## Protein content of the gastric antrum in uninfected Mongolian gerbils (1 to 273 of 1092)

The antrum is the lower, non-acid-secreting part of the stomach, and it lacks parietal and chief cells. It was sampled from uninfected Mongolian gerbils by marking the region on frozen sections, digesting it with trypsin in place and analysing the extracted peptides by label-free LC-MS/MS.

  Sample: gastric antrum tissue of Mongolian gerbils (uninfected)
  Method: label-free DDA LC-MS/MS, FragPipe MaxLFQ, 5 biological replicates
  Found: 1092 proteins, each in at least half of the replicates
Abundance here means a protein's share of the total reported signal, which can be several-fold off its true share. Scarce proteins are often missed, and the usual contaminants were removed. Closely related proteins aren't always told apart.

1. ACTB (Actin, cytoplasmic 1) from Ovis aries [26%]
2. WP_231190500.1 (actin) [9.3%]
3. NP_001091566.1 (histone H2A type 3) [4.6%]
4. WP_064670237.1 (histone H4) [3.8%]
5. XP_021497300.1 (collagen alpha-1(I) chain) [3.7%]
6. XP_021499508.1 (calponin-1) [2.2%]
7. XP_021506511.1 (collagen alpha-2(I) chain) [2.1%]
8. WP_227652630.1 (histone H2B family protein) [1.9%]
9. XP_021495421.1 (transgelin) [1.8%]
10. XP_021486365.1 (hemoglobin subunit alpha) [1.6%]
11. XP_021500534.1 (histone H1.4) [1.5%]
12. XP_021513232.1 (myosin-11 isoform X7) [1.3%]
13. XP_021493205.1 (collagen alpha-2(IV) chain) [1.3%]
14. NP_001244214.1 (cysteine and glycine-rich protein 1) [1.2%]
15. XP_021514955.1 (filamin-A isoform X1) [1.2%]
16. XP_021498195.1 (myosin-10 isoform X1) [0.87%]
17. XP_021513841.1 (caldesmon isoform X1) [0.81%]
18. XP_021513229.1 (myosin-11 isoform X4) [0.78%]
19. XP_021492609.1 (glyceraldehyde-3-phosphate dehydrogenase) [0.73%]
20. XP_021512157.1 (elongation factor 1-alpha 1) [0.61%]
21. XP_021499237.1 (keratin, type II cytoskeletal 8) [0.59%]
22. XP_021481905.1 (desmin) [0.55%]
23. XP_021517555.1 (filamin-C) [0.53%]
24. XP_021492353.1 (leiomodin-1) [0.45%]
25. XP_021513098.1 (collagen alpha-3(VI) chain isoform X2) [0.44%]
26. XP_021484826.1 (gastrokine-1-like) [0.41%]
27. XP_021490305.1 (myosin light chain kinase, smooth muscle isoform X1) [0.32%]
28. XP_021511664.1 (creatine kinase B-type) [0.3%]
29. XP_021519321.1 (carbonic anhydrase 2) [0.3%]
30. XP_021507057.1 (anterior gradient protein 2 homolog) [0.28%]
31. XP_021497357.1 (actin, gamma-enteric smooth muscle) [0.26%]
32. XP_021505014.1 (malate dehydrogenase, mitochondrial) [0.25%]
33. Cycs (Cytochrome c, somatic) from Mus musculus [0.24%]
34. XP_021488416.1 (peptidyl-prolyl cis-trans isomerase A) [0.24%]
35. XP_021491549.1 (fructose-bisphosphate aldolase A isoform X1) [0.24%]
36. XP_006984342.1 (caveolin-1) [0.23%]
37. XP_021489181.1 (alpha-actinin-1 isoform X1) [0.22%]
38. RPS13 (Small ribosomal subunit protein uS15) from Gallus gallus [0.21%]
39. XP_021488798.1 (collagen alpha-2(VI) chain) [0.21%]
40. NP_001102954.1 (myosin light polypeptide 6) [0.2%]
41. XP_021492499.1 (destrin) [0.2%]
42. Tuba1b (Tubulin alpha-1B chain) from Rattus norvegicus [0.2%]
43. XP_021514527.1 (decorin) [0.2%]
44. XP_021511907.1 (glutathione S-transferase P) [0.18%]
45. XP_021507504.1 (neuroblast differentiation-associated protein AHNAK isoform X1) [0.18%]
46. XP_021500535.1 (histone H1.2 isoform X1) [0.18%]
47. XP_021501164.1 (ATP synthase subunit alpha, mitochondrial) [0.18%]
48. XP_021495148.1 (adenylyl cyclase-associated protein 1 isoform X1) [0.18%]
49. XP_021494475.1 (pyruvate kinase PKM isoform X1) [0.17%]
50. XP_004739851.1 (heat shock protein HSP 90-beta) [0.17%]
51. XP_021500553.1 (histone H1.3) [0.17%]
52. XP_021509354.1 (gelsolin isoform X1) [0.17%]
53. XP_021507909.1 (smoothelin isoform X2) [0.17%]
54. XP_021496865.1 (membrane primary amine oxidase) [0.17%]
55. XP_021519150.1 (lumican) [0.16%]
56. XP_021494005.1 (collagen alpha-1(V) chain isoform X1) [0.16%]
57. YWHAZ (14-3-3 protein zeta/delta) from Pongo abelii [0.15%]
58. XP_021514111.1 (talin-1 isoform X1) [0.15%]
59. XP_021492393.1 (myosin-9) [0.15%]
60. XP_021493434.1 (ATP synthase subunit beta, mitochondrial) [0.15%]
61. XP_021498648.1 (vinculin isoform X1) [0.15%]
62. XP_021515813.1 (claudin-18) [0.15%]
63. XP_021508693.1 (potassium-transporting ATPase subunit beta-like) [0.15%]
64. XP_021498722.1 (heat shock cognate 71 kDa protein) [0.15%]
65. XP_021503969.1 (EH domain-containing protein 2) [0.15%]
66. XP_021487294.1 (ATP-dependent RNA helicase DDX1) [0.14%]
67. XP_021503688.1 (collagen alpha-2(V) chain) [0.14%]
68. XP_021499598.1 (alpha-actinin-4 isoform X1) [0.14%]
69. XP_021486480.1 (basement membrane-specific heparan sulfate proteoglycan core protein isoform X1) [0.14%]
70. XP_021507285.1 (profilin-1) [0.13%]
71. XP_021488807.1 (collagen alpha-1(VI) chain) [0.13%]
72. Cfl1 (Cofilin-1) from Rattus norvegicus [0.13%]
73. TUBB (Tubulin beta chain) from Macaca mulatta [0.13%]
74. XP_021488706.1 (perilipin-4) [0.12%]
75. XP_021507423.1 (calnexin) [0.12%]
76. XP_021498020.1 (potassium-transporting ATPase alpha chain 1 isoform X1) [0.11%]
77. XP_021514805.1 (serum albumin-like) [0.11%]
78. XP_021497192.1 (cytochrome c oxidase subunit 4 isoform 1, mitochondrial) [0.11%]
79. XP_021496875.1 (polymerase I and transcript release factor) [0.11%]
80. XP_021486968.1 (fibrillin-1) [0.11%]
81. XP_021510880.1 (L-lactate dehydrogenase A chain) [0.11%]
82. XP_021491390.1 (ezrin) [0.11%]
83. NP_001016172.1 (ubiquitin-40S ribosomal protein S27a) [0.11%]
84. XP_021503421.1 (gastrokine-2) [0.11%]
85. XP_021505521.1 (protein disulfide-isomerase A3) [0.1%]
86. XP_021508328.1 (annexin A2) [0.099%]
87. XP_021512122.1 (glutathione S-transferase A2) [0.099%]
88. XP_021510830.1 (annexin A5) [0.098%]
89. XP_021487433.1 (cytochrome c oxidase subunit 6A1, mitochondrial) [0.097%]
90. XP_006078744.1 (histone H2AX) [0.096%]
91. XP_021507343.1 (reticulon-4 isoform X1) [0.094%]
92. XP_021493399.1 (lamin) [0.094%]
93. XP_021511562.1 (heat shock 70 kDa protein 1A isoform X1) [0.094%]
94. XP_021506877.1 (transforming growth factor-beta-induced protein ig-h3) [0.093%]
95. XP_021499908.1 (peptidyl-prolyl cis-trans isomerase B) [0.093%]
96. XP_021502204.1 (aconitate hydratase, mitochondrial) [0.092%]
97. XP_021500714.1 (heat shock protein HSP 90-alpha) [0.092%]
98. XP_021509895.1 (60S ribosomal protein L4) [0.091%]
99. XP_021514862.1 (tetraspanin-8 isoform X1) [0.091%]
100. XP_021516741.1 (cytochrome c oxidase subunit 6C-2) [0.089%]
101. XP_021503394.1 (integrin beta-1) [0.088%]
102. XP_021518529.1 (laminin subunit beta-2) [0.087%]
103. XP_021517975.1 (V-set and immunoglobulin domain-containing protein 1) [0.087%]
104. XP_021516844.1 (endoplasmin) [0.086%]
105. XP_021516548.1 (nidogen-1) [0.085%]
106. XP_021497016.1 (cytochrome c oxidase subunit 6B1) [0.085%]
107. XP_021483373.1 (phosphoglycerate kinase 1) [0.083%]
108. XP_021481974.1 (mucin-5AC-like, partial) [0.082%]
109. XP_021503483.1 (periostin isoform X1) [0.082%]
110. XP_021483072.1 (histone H1.0) [0.082%]
111. XP_021510002.1 (malate dehydrogenase, cytoplasmic) [0.08%]
112. XP_021514532.1 (L-lactate dehydrogenase B chain) [0.078%]
113. XP_021499229.1 (keratin, type I cytoskeletal 18) [0.078%]
114. XP_021504581.1 (elongation factor 2) [0.077%]
115. NP_001103111.1 (H2B.U histone 1) [0.076%]
116. XP_021488840.1 (aldehyde dehydrogenase, mitochondrial) [0.076%]
117. XP_021509414.1 (isocitrate dehydrogenase) [0.076%]
118. XP_021484010.1 (moesin, partial) [0.074%]
119. XP_021490260.1 (annexin A6 isoform X2) [0.073%]
120. H2AZ1 (Histone H2A.Z) from Ovis aries [0.073%]
121. XP_021497443.1 (glucose-6-phosphate isomerase) [0.072%]
122. XP_021508123.1 (succinate--CoA ligase) [0.072%]
123. XP_021514346.1 (plectin isoform X13) [0.072%]
124. XP_021490348.1 (synemin isoform X1) [0.072%]
125. XP_021488372.1 (phosphoglycerate mutase 2) [0.071%]
126. XP_021493064.1 (protein disulfide-isomerase) [0.071%]
127. XP_021508209.1 (annexin A1) [0.07%]
128. WP_087674316.1 (30S ribosomal protein S3) [0.07%]
129. XP_021509716.1 (synaptopodin-2-like) [0.07%]
130. XP_021490808.1 (aldose reductase-related protein 2) [0.07%]
131. XP_021510747.1 (integrin-linked protein kinase isoform X1) [0.069%]
132. Slc25a5 (ADP/ATP translocase 2) from Rattus norvegicus [0.069%]
133. XP_021494780.1 (PDZ and LIM domain protein 7 isoform X1) [0.067%]
134. XP_021511761.1 (histone H1.5 isoform X1) [0.067%]
135. XP_021488536.1 (laminin subunit gamma-1) [0.066%]
136. XP_021516616.1 (78 kDa glucose-regulated protein) [0.066%]
137. XP_021497224.1 (aspartate aminotransferase, mitochondrial isoform X1) [0.065%]
138. XP_021499012.1 (fermitin family homolog 2 isoform X3) [0.064%]
139. XP_021507792.1 (60S ribosomal protein L7) [0.064%]
140. XP_021481951.1 (keratin, type I cytoskeletal 19) [0.062%]
141. XP_021488888.1 (60S ribosomal protein L6) [0.061%]
142. XP_021498024.1 (60 kDa heat shock protein, mitochondrial) [0.061%]
143. XP_021486805.1 (60S ribosomal protein L13) [0.061%]
144. XP_021486568.1 (tetratricopeptide repeat protein 38) [0.061%]
145. XP_021518927.1 (serotransferrin-like) [0.06%]
146. XP_021508614.1 (cytochrome b-c1 complex subunit Rieske, mitochondrial) [0.06%]
147. XP_021503689.1 (collagen alpha-1(III) chain) [0.06%]
148. XP_021519964.1 (tensin-1 isoform X1) [0.06%]
149. XP_021487344.1 (glutathione S-transferase Mu 1) [0.059%]
150. Rpl18 (Large ribosomal subunit protein eL18) from Mus musculus [0.059%]
151. XP_021490883.1 (transketolase) [0.059%]
152. XP_021498793.1 (nucleoside diphosphate kinase B) [0.058%]
153. XP_021504391.1 (protein ERGIC-53) [0.057%]
154. XP_021483297.1 (vimentin) [0.057%]
155. XP_021484484.1 (ATP synthase subunit O, mitochondrial) [0.057%]
156. WP_071226990.1 (ribosomal L7Ae/L30e/S12e/Gadd45 family protein) [0.056%]
157. XP_021518735.1 (tenascin-X-like, partial) [0.056%]
158. XP_021486328.1 (perilipin-4-like, partial) [0.056%]
159. XP_021516235.1 (palladin isoform X1) [0.055%]
160. XP_021515065.1 (cell surface glycoprotein MUC18 isoform X1) [0.055%]
161. XP_021518187.1 (laminin subunit alpha-4) [0.053%]
162. XP_021494205.1 (26S proteasome non-ATPase regulatory subunit 2) [0.052%]
163. XP_021504228.1 (alpha-enolase) [0.052%]
164. XP_021506876.1 (core histone macro-H2A.1) [0.051%]
165. NP_001178526.1 (pre-mRNA-splicing factor ATP-dependent RNA helicase DHX15) [0.051%]
166. YWHAG (14-3-3 protein gamma) from Gallus gallus [0.051%]
167. XP_021492431.1 (3-mercaptopyruvate sulfurtransferase) [0.051%]
168. XP_021481925.1 (ubiquitin-like modifier-activating enzyme 1) [0.051%]
169. XP_021489444.1 (plasma membrane calcium-transporting ATPase 4 isoform X2) [0.05%]
170. XP_021501729.1 (coronin-1C) [0.05%]
171. XP_021484939.1 (40S ribosomal protein S4, X isoform) [0.049%]
172. XP_021496193.1 (adenosylhomocysteinase) [0.049%]
173. XP_021483119.1 (phosphoglucomutase-like protein 5) [0.049%]
174. XP_021483980.1 (cytochrome b-c1 complex subunit 7) [0.049%]
175. Rps25 (Small ribosomal subunit protein eS25) from Rattus norvegicus [0.048%]
176. XP_021513898.1 (asporin) [0.048%]
177. NP_001016722.1 (40S ribosomal protein S14) [0.048%]
178. XP_021490790.1 (aldose reductase) [0.048%]
179. XP_006149381.1 (actin-related protein 2/3 complex subunit 3) [0.048%]
180. XP_021506260.1 (transgelin-2) [0.048%]
181. XP_021510471.1 (citrate synthase, mitochondrial) [0.047%]
182. XP_021513608.1 (3-ketoacyl-CoA thiolase, mitochondrial) [0.046%]
183. XP_021490787.1 (lipoma-preferred partner, partial) [0.046%]
184. XP_021500504.1 (carbonyl reductase) [0.046%]
185. XP_021519240.1 (cytochrome c oxidase subunit NDUFA4) [0.046%]
186. XP_021499118.1 (protein disulfide-isomerase A6) [0.045%]
187. WP_208689406.1 (50S ribosomal protein L24) [0.045%]
188. RPL36 (Large ribosomal subunit protein eL36) from Pongo abelii [0.045%]
189. Rps2 (Small ribosomal subunit protein uS5) from Mus musculus [0.045%]
190. XP_021514935.1 [0.045%]
191. Rps19 (Small ribosomal subunit protein eS19) from Rattus norvegicus [0.044%]
192. XP_021506191.1 (phosphoglycerate mutase 1, partial) [0.044%]
193. XP_021505393.1 (ES1 protein homolog, mitochondrial) [0.044%]
194. XP_021486040.1 (aldo-keto reductase family 1 member C13, partial) [0.044%]
195. XP_021509792.1 (WD repeat-containing protein 1) [0.043%]
196. XP_021520496.1 (four and a half LIM domains protein 1 isoform X3) [0.043%]
197. XP_021491478.1 (elongation factor Tu, mitochondrial) [0.043%]
198. XP_021492479.1 (ribosome-binding protein 1 isoform X1) [0.042%]
199. XP_021515736.1 (actin-related protein 2/3 complex subunit 1B) [0.042%]
200. XP_021503772.1 (selenium-binding protein 1) [0.042%]
201. XP_021501908.1 (transaldolase) [0.042%]
202. XP_021508099.1 (60S ribosomal protein L3) [0.042%]
203. XP_021488727.1 (sorbin and SH3 domain-containing protein 1 isoform X4) [0.041%]
204. XP_021491930.1 (60S ribosomal protein L27a) [0.041%]
205. Rps20 (Small ribosomal subunit protein uS10) from Rattus norvegicus [0.04%]
206. XP_021482360.1 (T-complex protein 1 subunit delta) [0.04%]
207. XP_021502012.1 (laminin subunit alpha-5) [0.04%]
208. Hnrnpa2b1 (Heterogeneous nuclear ribonucleoproteins A2/B1) from Rattus norvegicus [0.04%]
209. XP_021512038.1 (B-cell receptor-associated protein 31) [0.039%]
210. XP_021506330.1 (flavin reductase (NADPH)) [0.039%]
211. XP_021490248.1 (annexin A4) [0.039%]
212. XP_021489913.1 (GTP:AMP phosphotransferase AK3, mitochondrial) [0.039%]
213. Rpl28 (Large ribosomal subunit protein eL28) from Mus musculus [0.039%]
214. XP_021497130.1 (receptor expression-enhancing protein 5) [0.038%]
215. NP_001007614.1 (probable ATP-dependent RNA helicase DDX5) [0.037%]
216. XP_021494369.1 (acetyl-CoA acetyltransferase, mitochondrial isoform X1) [0.037%]
217. XP_021491800.1 (transmembrane protein 109) [0.037%]
218. XP_021514687.1 (PDZ and LIM domain protein 3) [0.037%]
219. XP_021482629.1 (actin-related protein 3-like) [0.037%]
220. XP_021483598.1 (delta-1-pyrroline-5-carboxylate dehydrogenase, mitochondrial) [0.037%]
221. XP_021511969.1 (serpin H1) [0.037%]
222. XP_021488026.1 (hydroxymethylglutaryl-CoA synthase, mitochondrial) [0.037%]
223. XP_021509206.1 (vesicle-associated membrane protein-associated protein A isoform X2) [0.037%]
224. YWHAB (14-3-3 protein beta/alpha) from Pongo abelii [0.037%]
225. XP_021482200.1 (retinal dehydrogenase 1) [0.036%]
226. XP_021493016.1 (cytochrome b-c1 complex subunit 8) [0.036%]
227. XP_021490308.1 (unconventional myosin-Ic isoform X3) [0.036%]
228. XP_021510354.1 (dihydropyrimidinase-related protein 2 isoform X1) [0.036%]
229. RAB1A (Ras-related protein Rab-1A) from Canis lupus [0.036%]
230. XP_021489076.1 (alcohol dehydrogenase) [0.036%]
231. XP_021507533.1 (elongation factor 1-gamma) [0.036%]
232. XP_021498801.1 (isocitrate dehydrogenase) [0.035%]
233. XP_021493576.1 (ATP synthase subunit g, mitochondrial) [0.035%]
234. XP_021491664.1 (glutamate dehydrogenase 1, mitochondrial) [0.035%]
235. XP_021508551.1 (heterogeneous nuclear ribonucleoprotein M isoform X1) [0.034%]
236. XP_021519595.1 (protein-glutamine gamma-glutamyltransferase 2) [0.034%]
237. Csrp2 (Cysteine and glycine-rich protein 2) from Mus musculus [0.034%]
238. XP_021482429.1 (collagen alpha-1(XII) chain, partial) [0.034%]
239. XP_021489097.1 (peroxiredoxin-1) [0.034%]
240. XP_006985395.1 (40S ribosomal protein S3a) [0.034%]
241. XP_021492430.1 (thiosulfate sulfurtransferase) [0.034%]
242. XP_021485110.1 (integrin alpha-1-like, partial) [0.034%]
243. XP_021519106.1 (glycogen phosphorylase, brain form-like, partial) [0.034%]
244. NP_001180362.1 (40S ribosomal protein S27-like) [0.034%]
245. WP_108997854.1 (50S ribosomal protein L14) [0.033%]
246. XP_021491573.1 (mitogen-activated protein kinase 3) [0.033%]
247. XP_021501466.1 (electron transfer flavoprotein subunit beta) [0.033%]
248. XP_021499531.1 (heterogeneous nuclear ribonucleoprotein U) [0.033%]
249. XP_021502594.1 (spectrin beta chain, non-erythrocytic 1 isoform X2) [0.033%]
250. Rps10 (Small ribosomal subunit protein eS10) from Mus musculus [0.033%]
251. XP_021516256.1 (tenascin isoform X3) [0.033%]
252. XP_021494482.1 (dolichyl-diphosphooligosaccharide--protein glycosyltransferase subunit 1) [0.033%]
253. XP_021509034.1 (stress-70 protein, mitochondrial) [0.033%]
254. XP_021502976.1 (filamin-B isoform X1) [0.033%]
255. XP_021515044.1 (hypoxia up-regulated protein 1) [0.033%]
256. XP_021487879.1 (calreticulin) [0.032%]
257. XP_021489798.1 (isochorismatase domain-containing protein 1) [0.032%]
258. XP_021495698.1 (protein Niban isoform X1) [0.032%]
259. XP_021493031.1 (heat shock 70 kDa protein 4) [0.032%]
260. Rpl17 (Large ribosomal subunit protein uL22) from Mus musculus [0.031%]
261. XP_021519206.1 (microtubule-associated protein 4 isoform X1) [0.031%]
262. XP_021518899.1 (protein disulfide-isomerase A4) [0.031%]
263. XP_021483629.1 (biglycan) [0.031%]
264. XP_021496068.1 (septin-9 isoform X2) [0.031%]
265. XP_021514186.1 (fumarate hydratase, mitochondrial-like, partial) [0.03%]
266. MYL9 (Myosin regulatory light polypeptide 9) from Pongo abelii [0.03%]
267. XP_021487622.1 (succinate--CoA ligase) [0.03%]
268. XP_021503751.1 (high mobility group protein B2) [0.03%]
269. XP_021511469.1 (alcohol dehydrogenase 1) [0.03%]
270. Rab1b (Ras-related protein Rab-1B) from Mus musculus [0.03%]
271. XP_021489306.1 (calpain-2 catalytic subunit) [0.03%]
272. XP_011735389.1 (ras-related protein Rap-1A isoform X3) [0.03%]
273. XP_021514691.1 (sorbin and SH3 domain-containing protein 2 isoform X3) [0.03%]

Smooth muscle proteins rank high, including calponin-1, transgelin, myosin-11, caldesmon, desmin and leiomodin-1, along with fibrillar collagens from the connective tissue. The mucous-cell proteins gastrokine-1-like and anterior gradient protein 2 are present. The parietal cell H+/K+ ATPase does not appear among the most abundant proteins, and hemoglobin reflects blood in the tissue.